Title: PA3789 (PepSY domain-containing protein) in Pseudomonas aeruginosa [G3XCX0]

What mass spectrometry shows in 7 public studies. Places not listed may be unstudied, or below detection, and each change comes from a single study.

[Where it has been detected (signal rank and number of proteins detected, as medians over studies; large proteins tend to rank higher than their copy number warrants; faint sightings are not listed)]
cultured cells: #1600 of 3800 (5 studies, 1500 to 1900)
cultured cells (Pseudomonas aeruginosa with Pseudomonas phage WCHPA-P1): #1500 of 3400 (1 study)
cultured cells (Pseudomonas aeruginosa with Pseudomonas phage phiKZ): #1700 of 3300 (1 study)
intracellular in epithelial cells (Pseudomonas aeruginosa with Homo sapiens): #2600 of 4200 (1 study)

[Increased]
Pseudomonas aeruginosa cultured in LB medium to early stationary phase; oxaborole-resistant mutant 5 vs wild type: 1.8x (n=4)
Pseudomonas aeruginosa cultured in LB medium to early stationary phase; oxaborole-resistant mutant 7 vs wild type: 2x (n=4)
Pseudomonas aeruginosa cultured in LB medium to early stationary phase; oxaborole-resistant mutant 11 vs wild type: 1.6x (n=4)